Protein content of mouse embryonic fibroblasts carrying a control sgRNA [1-253 of 6832]

Mouse embryonic fibroblasts engineered to express Cas9 on doxycycline induction were given a control guide RNA pair that cuts a non-coding region of chromosome 1, and Cas9 was induced for four days. These cells serve as the control for inducible gene knockouts. Post-nuclear supernatants, the lysate left after nuclei are spun out, were analysed by label-free mass spectrometry.

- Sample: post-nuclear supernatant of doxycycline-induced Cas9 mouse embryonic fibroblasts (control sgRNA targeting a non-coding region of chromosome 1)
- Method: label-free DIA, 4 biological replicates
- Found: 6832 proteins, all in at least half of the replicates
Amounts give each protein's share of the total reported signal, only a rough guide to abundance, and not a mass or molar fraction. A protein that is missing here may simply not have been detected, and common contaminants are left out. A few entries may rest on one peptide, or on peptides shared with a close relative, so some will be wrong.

rank	symbol	protein name	abundance (ppm)
1	Actb	Actin, cytoplasmic 1	39000
2	Eef1a1	Elongation factor 1-alpha 1	30000
3	H1-3	Histone H1.3	16000
4	Hsp90ab1	Heat shock protein HSP 90-beta	11000
5	Tuba1c	Tubulin alpha-1C chain	8900
6	Eef2	Elongation factor 2	8400
7	Rpl18	Large ribosomal subunit protein eL18	7900
8	Hspa8	Heat shock cognate 71 kDa protein	7800
9	Pkm	Pyruvate kinase PKM	7200
10	Ppia	Peptidyl-prolyl cis-trans isomerase A	6700
11	Ahnak	AHNAK nucleoprotein	6500
12	H1-4	Histone H1.4	6400
13	H1-1	Histone H1.1	6100
14	Rpl6	Large ribosomal subunit protein eL6	5500
15	Rpl27a	Large ribosomal subunit protein uL15	5300
16	H1-5	Histone H1.5	5200
17	Slc25a5	ADP/ATP translocase 2	5000
18	Rps8	Small ribosomal subunit protein eS8	5000
19	Eno1	Alpha-enolase	4800
20	Tubb4b	Tubulin beta-4B chain	4600
21	Rps3	Small ribosomal subunit protein uS3	4600
22	Rpl14	Large ribosomal subunit protein eL14	4600
23	Lap3	Cytosol aminopeptidase	4500
24	Nme1	Nucleoside diphosphate kinase A	4400
25	Ldha	L-lactate dehydrogenase A chain	4400
26	Rpl27	Large ribosomal subunit protein eL27	4300
27	Rps9	Small ribosomal subunit protein uS4	4300
28	Calr	Calreticulin	4100
29	Hsp90b1	Endoplasmin	4000
30	Pfn1	Profilin-1	3900
31	Rpl7	Large ribosomal subunit protein uL30	3800
32	Rpl23a	Large ribosomal subunit protein uL23	3800
33	Rpl13	Large ribosomal subunit protein eL13	3800
34	Pdia3	Protein disulfide-isomerase A3	3700
35	Hspa5	Endoplasmic reticulum chaperone BiP	3700
36	Rpl4	Large ribosomal subunit protein uL4	3700
37	Rps27a	Ubiquitin-ribosomal protein eS31 fusion protein	3700
38	Serpinh1	Serpin H1	3600
39	Tpm2	Tropomyosin beta chain	3500
40	Rpl13a	Large ribosomal subunit protein uL13	3500
41	Rps14	Small ribosomal subunit protein uS11	3500
42	Rpl7a	Large ribosomal subunit protein eL8	3500
43	Eif4a1	Eukaryotic initiation factor 4A-I	3500
44	Tubb5	Tubulin beta-5 chain	3400
45	Atp5f1a	ATP synthase F(1) complex subunit alpha, mitochondrial	3400
46	Tubb2a	Tubulin beta-2A chain	3300
47	Cfl1	Cofilin-1	3300
48	Ran	GTP-binding nuclear protein Ran	3300
49	Rpl15	Large ribosomal subunit protein eL15	3300
50	Rps6	Small ribosomal subunit protein eS6	3300
51	Rps25	Small ribosomal subunit protein eS25	3200
52	Rps18	Small ribosomal subunit protein uS13	3200
53	Rpl8	Large ribosomal subunit protein uL2	3200
54	Rps15a	Small ribosomal subunit protein uS8	3200
55	Rps4x	Small ribosomal subunit protein eS4	3200
56	Rps3a	Small ribosomal subunit protein eS1	3100
57	Rpl35	Large ribosomal subunit protein uL29	3100
58	Shmt2	Serine hydroxymethyltransferase, mitochondrial	3000
59	Prdx1	Peroxiredoxin-1	3000
60	Atp5f1b	ATP synthase F(1) complex catalytic subunit beta, mitochondrial	2900
61	Rps16	Small ribosomal subunit protein uS9	2900
62	Rpl17	Large ribosomal subunit protein uL22	2800
63	Ncl	Nucleolin	2800
64	Hspd1	60 kDa heat shock protein, mitochondrial	2800
65	Rpsa	Small ribosomal subunit protein uS2	2800
66	Ywhag	14-3-3 protein gamma	2800
67	Rps2	Small ribosomal subunit protein uS5	2700
68	Hsp90aa1	Heat shock protein HSP 90-alpha	2700
69	Npm1	Nucleophosmin	2700
70	Ybx1	Y-box-binding protein 1	2700
71	Kiaa1671	Uncharacterized protein KIAA1671	2700
72	Rpl29	Large ribosomal subunit protein eL29	2600
73	Anxa2	Annexin A2	2600
74	Rpl26	Large ribosomal subunit protein uL24	2600
75	Rpl31	Large ribosomal subunit protein eL31	2600
76	Rps13	Small ribosomal subunit protein uS15	2600
77	Rps11	Small ribosomal subunit protein uS17	2600
78	Slc25a3	Solute carrier family 25 member 3	2600
79	Lgals1	Galectin-1	2600
80	Rpl12	Large ribosomal subunit protein uL11	2500
81	Anxa5	Annexin A5	2500
82	Eef1g	Elongation factor 1-gamma	2500
83	Rack1	Small ribosomal subunit protein RACK1	2400
84	Rps7	Small ribosomal subunit protein eS7	2400
85	Col1a1	Collagen alpha-1(I) chain	2400
86	Rps26	Small ribosomal subunit protein eS26	2300
87	Ptma	Prothymosin alpha	2300
88	Flna	Filamin-A	2300
89	Aldoa	Fructose-bisphosphate aldolase A	2300
90	ENSEMBL:ENSBTAP00000024146	taurus) similar to alpha-2-macroglobulin isoform 1	2300
91	Rpl23	Large ribosomal subunit protein uL14	2200
92	Mdh2	Malate dehydrogenase, mitochondrial	2200
93	Rpl11	Large ribosomal subunit protein uL5	2200
94	H1-2	Histone H1.2	2200
95	Phgdh	D-3-phosphoglycerate dehydrogenase	2100
96	Hspe1	10 kDa heat shock protein, mitochondrial	2100
97	Rpl24	Large ribosomal subunit protein eL24	2100
98	Rps23	Small ribosomal subunit protein uS12	2100
99	Rplp0	Large ribosomal subunit protein uL10	2100
100	Rpl36	Large ribosomal subunit protein eL36	2000
101	Rpl19	Large ribosomal subunit protein eL19	2000
102	P4hb	Protein disulfide-isomerase	2000
103	Rrbp1	Ribosome-binding protein 1	2000
104	Rplp2	Large ribosomal subunit protein P2	1900
105	Pgk1	Phosphoglycerate kinase 1	1900
106	Tagln2	Transgelin-2	1900
107	Rpl10a	Large ribosomal subunit protein uL1	1800
108	Mrps26	Small ribosomal subunit protein mS26	1800
109	Cyb5r3	NADH-cytochrome b5 reductase 3	1800
110	Rpl3	Large ribosomal subunit protein uL3	1800
111	Fau	Ubiquitin-like FUBI-ribosomal protein eS30 fusion protein	1800
112	Rpl22	Large ribosomal subunit protein eL22	1800
113	Myh9	Myosin-9	1800
114	Top1	DNA topoisomerase 1	1700
115	Rps24	Small ribosomal subunit protein eS24	1700
116	Rdx	Radixin	1700
117	Rpl5	Large ribosomal subunit protein uL18	1700
118	Hspa9	Stress-70 protein, mitochondrial	1700
119	Rpl34	Large ribosomal subunit protein eL34	1700
120	Rps20	Small ribosomal subunit protein uS10	1600
121	Rps28	Small ribosomal subunit protein eS28	1600
122	Eef1d	Elongation factor 1-delta	1600
123	Rps15	Small ribosomal subunit protein uS19	1600
124	Ywhaz	14-3-3 protein zeta/delta	1600
125	Cs	Citrate synthase, mitochondrial	1600
126	Arf1	ADP-ribosylation factor 1	1600
127	Ybx3	Y-box-binding protein 3	1600
128	Psat1	Phosphoserine aminotransferase	1600
129	Hspa1b	Heat shock 70 kDa protein 1B	1600
130	Esd	S-formylglutathione hydrolase	1600
131	Rpl35a	Large ribosomal subunit protein eL33	1600
132	Rpl32	Large ribosomal subunit protein eL32	1600
133	Pabpc1	Polyadenylate-binding protein 1	1500
134	Kcne5	Potassium voltage-gated channel subfamily E regulatory beta subunit 5	1500
135	Tpm1	Tropomyosin alpha-1 chain	1500
136	Hnrnpu	Heterogeneous nuclear ribonucleoprotein U	1500
137	Slc25a4	ADP/ATP translocase 1	1500
138	Rpl21	Large ribosomal subunit protein eL21	1500
139	Cct8	T-complex protein 1 subunit theta	1500
140	Rps10	Small ribosomal subunit protein eS10	1400
141	Eif5a	Eukaryotic translation initiation factor 5A-1	1400
142	Vcp	Transitional endoplasmic reticulum ATPase	1400
143	Fscn1	Fascin	1400
144	Lrrc59	Leucine-rich repeat-containing protein 59	1400
145	Cct3	T-complex protein 1 subunit gamma	1400
146	Pa2g4	Proliferation-associated protein 2G4	1400
147	Rpl10	Large ribosomal subunit protein uL16	1400
148	Rpl28	Large ribosomal subunit protein eL28	1400
149	Hnrnpk	Heterogeneous nuclear ribonucleoprotein K	1400
150	Myh10	Myosin-10	1400
151	Cct2	T-complex protein 1 subunit beta	1400
152	Lmna	Prelamin-A/C	1300
153	Has1	Hyaluronan synthase 1	1300
154	Ppib	Peptidyl-prolyl cis-trans isomerase B	1300
155	Rps19	Small ribosomal subunit protein eS19	1300
156	Arhgdia	Rho GDP-dissociation inhibitor 1	1300
157	Flnc	Filamin-C	1300
158	Hnrnpa1	Heterogeneous nuclear ribonucleoprotein A1	1300
159	Ddx5	Probable ATP-dependent RNA helicase DDX5	1300
160	Flnb	Filamin-B	1300
161	Tcp1	T-complex protein 1 subunit alpha	1300
162	Pgam1	Phosphoglycerate mutase 1	1200
163	Rpl38	Large ribosomal subunit protein eL38	1200
164	Ckap4	Cytoskeleton-associated protein 4	1200
165	Rps27	Small ribosomal subunit protein eS27	1200
166	Anxa3	Annexin A3	1200
167	H1-0	Histone H1.0	1200
168	Naca	Nascent polypeptide-associated complex subunit alpha, muscle-specific form	1200
169	Cnn3	Calponin-3	1200
170	Pcna	Proliferating cell nuclear antigen	1200
171	Rpl18a	Large ribosomal subunit protein eL20	1100
172	Tpi1	Triosephosphate isomerase	1100
173	Hnrnpab	Heterogeneous nuclear ribonucleoprotein A/B	1100
174	Rpl9	Large ribosomal subunit protein uL6	1100
175	Got2	Aspartate aminotransferase, mitochondrial	1100
176	Eef1b	Elongation factor 1-beta	1100
177	Pcbp2	Poly(rC)-binding protein 2	1100
178	Pmpca	Mitochondrial-processing peptidase subunit alpha	1100
179	Myl12b	Myosin regulatory light chain 12B	1000
180	Col2a1	Collagen alpha-1(II) chain	1000
181	Ywhae	14-3-3 protein epsilon	1000
182	Hmgb1	High mobility group protein B1	1000
183	Cct6a	T-complex protein 1 subunit zeta	1000
184	Cct4	T-complex protein 1 subunit delta	1000
185	Ahcy	Adenosylhomocysteinase	1000
186	Hnrnpa2b1	Heterogeneous nuclear ribonucleoproteins A2/B1	1000
187	Rps12	Small ribosomal subunit protein eS12	1000
188	Canx	Calnexin	990
189	Tkt	Transketolase	990
190	Cct7	T-complex protein 1 subunit eta	970
191	Stip1	Stress-induced-phosphoprotein 1	950
192	Tagln3	Transgelin-3	950
193	Aldh2	Aldehyde dehydrogenase, mitochondrial	950
194	Plp2	Proteolipid protein 2	920
195	Cald1	Caldesmon 1	920
196	Pdia6	Protein disulfide-isomerase A6	910
197	Rps21	Small ribosomal subunit protein eS21	910
198	Calm1/Calm2/Calm3	Calmodulin-1	910
199	Ddx3x	ATP-dependent RNA helicase DDX3X	900
200	Psma1	Proteasome subunit alpha type-1	900
201	Psma7	Proteasome subunit alpha type-7	890
202	Set	Protein SET	890
203	S100a6	Protein S100-A6	890
204	Msn	Moesin	880
205	Wdr1	WD repeat-containing protein 1	880
206	Rpl30	Large ribosomal subunit protein eL30	870
207	Rtn4	Reticulon-4	870
208	Vars1	Valine--tRNA ligase	870
209	Rab8a	Ras-related protein Rab-8A	870
210	Vcl	Vinculin	870
211	Eif4a3	Eukaryotic initiation factor 4A-III	860
212	Myl6	Myosin light polypeptide 6	850
213	Mybbp1a	Myb-binding protein 1A	850
214	Rhoc	Rho-related GTP-binding protein RhoC	850
215	Atp5f1c	ATP synthase F(1) complex subunit gamma, mitochondrial	850
216	Calu	Calumenin	840
217	Rpl36a	Large ribosomal subunit protein eL42	840
218	Tmpo	Lamina-associated polypeptide 2, isoforms alpha/zeta	840
219	Vdac1	Non-selective voltage-gated ion channel VDAC1	830
220	S100a4	Protein S100-A4	830
221	Eif4b	Eukaryotic translation initiation factor 4B	820
222	Tpm4	Tropomyosin alpha-4 chain	820
223	Aco2	Aconitate hydratase, mitochondrial	820
224	Tars1	Threonine--tRNA ligase 1, cytoplasmic	810
225	Ppid	Peptidyl-prolyl cis-trans isomerase D	810
226	Aars1	Alanine--tRNA ligase, cytoplasmic	800
227	Rpn1	Dolichyl-diphosphooligosaccharide--protein glycosyltransferase subunit 1	800
228	Rab7a	Ras-related protein Rab-7a	790
229	Sars1	Serine--tRNA ligase, cytoplasmic	790
230	Actbl2	Beta-actin-like protein 2	790
231	Amfr	E3 ubiquitin-protein ligase AMFR	780
232	Srsf2	Serine/arginine-rich splicing factor 2	780
233	Pcbp1	Poly(rC)-binding protein 1	760
234	Rps5	Small ribosomal subunit protein uS7	750
235	Uba1	Ubiquitin-like modifier-activating enzyme 1	750
236	Cnn2	Calponin-2	750
237	Actg1	Actin, cytoplasmic 2	740
238	Itgb1	Integrin beta-1	740
239	Anxa1	Annexin A1	740
240	Dstn	Destrin	730
241	Srsf6	Serine/arginine-rich splicing factor 6	730
242	Ganab	Neutral alpha-glucosidase AB	720
243	Gsn	Gelsolin	720
244	Rbbp7	Histone-binding protein RBBP7	720
245	Ywhaq	14-3-3 protein theta	710
246	Phb1	Prohibitin 1	700
247	Tpm3	Tropomyosin alpha-3 chain	700
248	Tuba4a	Tubulin alpha-4A chain	700
249	Vdac2	Non-selective voltage-gated ion channel VDAC2	700
250	Ranbp1	Ran-specific GTPase-activating protein	700
251	H2bc7/H2bc14/H2bc3/…	Histone H2B type 1-F/J/L	700
252	Gstp1	Glutathione S-transferase P 1	700
253	Ddost	Dolichyl-diphosphooligosaccharide--protein glycosyltransferase 48 kDa subunit	690

The most abundant proteins are cytoskeletal actin and tubulins, translation factors, ribosomal proteins and chaperones, as expected for proliferating cultured cells. Serpin H1, the collagen-specific chaperone, and tropomyosin beta fit a fibroblast identity. Linker histone H1 variants rank high even though nuclei were removed, so the nuclear depletion was incomplete or some chromatin was released during lysis.